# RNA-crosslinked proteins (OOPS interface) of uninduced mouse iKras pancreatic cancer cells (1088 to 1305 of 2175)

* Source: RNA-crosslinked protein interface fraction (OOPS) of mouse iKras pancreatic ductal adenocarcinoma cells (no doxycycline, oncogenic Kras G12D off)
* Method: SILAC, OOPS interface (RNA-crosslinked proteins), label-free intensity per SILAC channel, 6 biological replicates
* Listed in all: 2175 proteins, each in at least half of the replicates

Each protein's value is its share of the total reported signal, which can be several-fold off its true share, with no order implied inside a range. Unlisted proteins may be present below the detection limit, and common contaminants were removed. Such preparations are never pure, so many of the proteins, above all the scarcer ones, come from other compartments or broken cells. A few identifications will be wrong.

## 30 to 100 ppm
* Acp1: annotated in: cytoplasm
* Actr2: annotated in: cytoplasm and cytoskeleton
* Adamts1: annotated in: secreted and extracellular space
* Afg2a: annotated in: cytoplasm and mitochondrion
* Ajuba: annotated in: cytoplasm and cytoskeleton
* Ak2: annotated in: mitochondrion
* Akr1a1: annotated in: cytoplasm and cytosol
* Akr1b1: annotated in: cytoplasm
* Aqr: annotated in: nucleus and nucleoplasm
* Arhgdia: annotated in: cytoplasm
* Arpc3: annotated in: cytoplasm and cytoskeleton
* Asah1: annotated in: lysosome and secreted
* Atp5po: annotated in: mitochondrion
* Atp6v1e1: annotated in: apical cell membrane and cytoplasmic vesicle
* Bag6: annotated in: cytoplasm and cytosol
* Brd2: annotated in: nucleus and chromosome
* Brix1: annotated in: nucleus and nucleolus
* Bub3: annotated in: nucleus and chromosome
* Bud13: annotated in: nucleus
* Cacna2d1: annotated in: membrane and cell membrane
* Calm1
* Camk2d: annotated in: cell membrane and sarcolemma
* Casp3: annotated in: cytoplasm
* Ccdc124: annotated in: cytoplasm and cytoskeleton
* Ccdc137: annotated in: chromosome
* Ccs: annotated in: cytoplasm
* Cdc5l: annotated in: nucleus and cytoplasm
* Cmpk1: annotated in: nucleus and cytoplasm
* Cnpy2: annotated in: endoplasmic reticulum
* Cpsf7: annotated in: nucleus and cytoplasm
* Cwc15: annotated in: nucleus
* Dapk3: annotated in: nucleus and pml body
* Dctn2: annotated in: cytoplasm and cytoskeleton
* Ddx51: annotated in: nucleus and nucleolus
* Dlst: annotated in: mitochondrion and nucleus
* Dohh
* Dsg2: annotated in: cell membrane and cell junction
* E9Q4S2
* Eftud2: annotated in: nucleus
* Ehd1: annotated in: recycling endosome membrane and early endosome membrane
* Eif4e: annotated in: cytoplasm and p-body
* Eif4enif1: annotated in: cytoplasm and nucleus
* Eif4g3
* Etf1: annotated in: cytoplasm
* Farp1: annotated in: cell membrane and synapse
* Fnbp1l: annotated in: cytoplasm and cytoskeleton
* Gpr39: annotated in: cell membrane
* Grpel1: annotated in: mitochondrion
* Hcfc1: annotated in: nucleus and cytoplasm
* Hspa4l: annotated in: cytoplasm and nucleus
* Iars1: annotated in: cytoplasm and cytosol
* Ide: annotated in: cytoplasm and cytosol
* Idi1: annotated in: peroxisome
* Ints10: annotated in: nucleus
* Klc4: annotated in: cytoplasm and cytoskeleton
* Kpna3: annotated in: cytoplasm and nucleus
* Lap3: annotated in: cytoplasm
* Larp4b: annotated in: cytoplasm and cytosol
* Leo1: annotated in: nucleus
* Lonp1: annotated in: mitochondrion
* Lsm14a: annotated in: cytoplasm and p-body
* Lsm4: annotated in: nucleus
* Mapre1: annotated in: cytoplasm and cytoskeleton
* Marf1: annotated in: peroxisome
* Mcm6: annotated in: nucleus and chromosome
* Met: annotated in: membrane
* Mfge8: annotated in: membrane and secreted
* Mrpl15: annotated in: mitochondrion
* Mrpl47: annotated in: mitochondrion
* Mrps7: annotated in: mitochondrion
* Naa10/Naa11: annotated in: cytoplasm and nucleus
* Naa40: annotated in: cytoplasm and nucleus
* Ncor1: annotated in: nucleus
* Ndrg1: annotated in: cytoplasm and cytosol
* Nherf2: annotated in: endomembrane system and nucleus
* Nop16: annotated in: nucleus and nucleolus
* Nop9
* Npepps: annotated in: cytoplasm and cytosol
* Npm3: annotated in: nucleus and nucleolus
* Nt5c: annotated in: cytoplasm
* P4ha1: annotated in: endoplasmic reticulum
* Pak2: annotated in: cytoplasm and nucleus
* Parn: annotated in: nucleus and cytoplasm
* Patl1: annotated in: cytoplasm and p-body
* Pcnt: annotated in: cytoplasm and cytoskeleton
* Pds5a: annotated in: nucleus
* Plxnb1: annotated in: cell membrane
* Ppp1r14b: annotated in: cytoplasm
* Prep: annotated in: cytoplasm
* Prmt1: annotated in: nucleus and nucleoplasm
* Prpf38b: annotated in: nucleus
* Psma7: annotated in: cytoplasm and nucleus
* Psmc5: annotated in: cytoplasm and nucleus
* Psmd9
* Ptpn11: annotated in: cytoplasm
* Ptrh2: annotated in: mitochondrion
* Qars1: annotated in: cytoplasm and cytosol
* Rhoa: annotated in: cell membrane and cytoplasm
* Rif1: annotated in: nucleus and chromosome
* Rnaset2b
* Rnf20: annotated in: nucleus
* Sarnp: annotated in: nucleus
* Sec31a: annotated in: cytoplasm and cytoplasmic vesicle
* Sec62: annotated in: endoplasmic reticulum
* Setd3: annotated in: cytoplasm and nucleus
* Shtn1: annotated in: perikaryon and cell projection
* Slain2: annotated in: cytoplasm and cytoskeleton
* Slu7: annotated in: nucleus and cytoplasm
* Smc1a: annotated in: nucleus and chromosome
* Srp54: annotated in: nucleus and cytoplasm
* Stub1: annotated in: cytoplasm and nucleus
* Supt5h: annotated in: nucleus
* Tbca: annotated in: cytoplasm and cytoskeleton
* Tcp1: annotated in: cytoplasm and cytosol
* Tpp2: annotated in: cytoplasm and nucleus
* Tut7: annotated in: cytoplasm
* Uba2: annotated in: cytoplasm and nucleus
* Ubqln1: annotated in: nucleus and cytoplasm
* Ubqln2: annotated in: cytoplasm and nucleus
* Uggt1: annotated in: endoplasmic reticulum
* Usp10: annotated in: cytoplasm and nucleus
* Vat1: annotated in: cytoplasm and mitochondrion
* Wipf2: annotated in: cytoplasm and cytoskeleton
* Wtap: annotated in: nucleus and nucleoplasm
* Xpo1: annotated in: cytoplasm and nucleus
* Ythdf3: annotated in: cytoplasm and cytosol
* Ywhah: annotated in: cytoplasm
* Znf318: annotated in: nucleus
* Znf706: annotated in: cytoplasm and nucleus

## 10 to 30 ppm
* Add1: annotated in: cytoplasm and cytoskeleton
* Akap12: annotated in: cytoplasm and cytoskeleton
* Atox1
* Atp6ap1: annotated in: endoplasmic reticulum and cytoplasmic vesicle
* Btf3l4
* Bzw1
* Casp8: annotated in: cytoplasm and nucleus
* Ccdc6: annotated in: cytoplasm and cytoskeleton
* Chaf1a: annotated in: nucleus
* Ciz1
* Clasrp: annotated in: nucleus and nucleoplasm
* Copa: annotated in: cytoplasm and Golgi
* Cs: annotated in: mitochondrion
* Derpc: annotated in: nucleus
* Dgcr8: annotated in: nucleus and nucleolus
* Dpp3: annotated in: cytoplasm and cytosol
* Efnb2: annotated in: cell membrane and cell junction
* Eif3i: annotated in: cytoplasm
* Epha2: annotated in: cell membrane and cell projection
* Erp29: annotated in: endoplasmic reticulum and melanosome
* Esrp2: annotated in: nucleus
* F3: annotated in: membrane
* Fastkd2: annotated in: mitochondrion
* Fh: annotated in: mitochondrion and cytoplasm
* Gga1: annotated in: Golgi and endosome membrane
* Glud1: annotated in: mitochondrion and endoplasmic reticulum
* Golga2: annotated in: Golgi and endoplasmic reticulum
* Gpatch1
* Gprc5a: annotated in: cell membrane
* Hdac1: annotated in: nucleus
* Hist1h2bp/H2bc3/H2bc7/…: annotated in: nucleus and chromosome
* Huwe1: annotated in: cytoplasm and nucleus
* Il6st: annotated in: cell membrane
* Inppl1: annotated in: cytoplasm and cytosol
* Jpt2: annotated in: cytoplasm and nucleus
* Lrpap1: annotated in: rough endoplasmic reticulum lumen and endoplasmic reticulum
* Map2k4: annotated in: cytoplasm and nucleus
* Map3k20: annotated in: cytoplasm and nucleus
* Mapk1: annotated in: cytoplasm and cytoskeleton
* Mcm2: annotated in: nucleus and chromosome
* Memo1
* Mepce: annotated in: nucleus
* Mex3a
* Mki67: annotated in: chromosome and nucleus
* Mrps23: annotated in: mitochondrion
* Msrb3
* Mthfd1: annotated in: cytoplasm
* Ncor2: annotated in: nucleus
* Ndufs8: annotated in: mitochondrion
* Nrbp1: annotated in: cytoplasm and cell cortex
* Nudcd2: annotated in: chromosome and centromere
* Nudt21: annotated in: nucleus and cytoplasm
* Optn: annotated in: cytoplasm and perinuclear region
* Pdha1: annotated in: mitochondrion
* Phax: annotated in: nucleus and nucleoplasm
* Ppp4r2: annotated in: cytoplasm and cytoskeleton
* Prpf38a: annotated in: nucleus
* Psma3: annotated in: cytoplasm and nucleus
* Psmc1: annotated in: cytoplasm and nucleus
* Rbmx: annotated in: nucleus
* Rin1: annotated in: cytoplasm and membrane
* Rock2: annotated in: cytoplasm and cell membrane
* Rpf1: annotated in: nucleus and nucleolus
* Rpl9: annotated in: cytoplasm
* Rps25: annotated in: cytoplasm
* Rsf1
* Scaf1: annotated in: nucleus
* Sgta: annotated in: cytoplasm and nucleus
* Sh3pxd2b: annotated in: cytoplasm and cell projection
* Slc4a1ap
* Slk: annotated in: cytoplasm
* Slx9: annotated in: nucleus and nucleolus
* Snrpd2: annotated in: cytoplasm and cytosol
* Snx2: annotated in: early endosome membrane and cell projection
* Srrm1: annotated in: nucleus
* St3gal4: annotated in: Golgi
* Sumo1: annotated in: nucleus and cytoplasm
* Sun2: annotated in: nucleus and endosome membrane
* Tgfb2: annotated in: secreted and extracellular space
* Top2b: annotated in: nucleus and nucleolus
* Tsg101: annotated in: cytoplasm and early endosome membrane
* Tsr1: annotated in: nucleus and nucleolus
* Txndc15: annotated in: cell projection and cilium membrane
* Uaca: annotated in: nucleus and cytoplasm
* Ubqln4: annotated in: nucleus and cytoplasm
* Utp15: annotated in: nucleus and nucleolus
* Wdr33: annotated in: nucleus
* Ythdf2: annotated in: cytoplasm and cytosol
* Zmynd8